SAAL1 – Serum amyloid A like 1 in Sus scrofa

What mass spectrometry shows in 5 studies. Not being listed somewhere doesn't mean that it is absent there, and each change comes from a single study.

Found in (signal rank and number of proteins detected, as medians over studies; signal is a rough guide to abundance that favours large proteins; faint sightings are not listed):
pancreatic ductal organoids  no. 3000 of 8300 (1 study)
granulosa cells  no. 2000 of 3700 (2 studies, 1200 to 2800)
pancreas  no. 3200 of 6000 (1 study)
liver  no. 3600 of 5600 (1 study)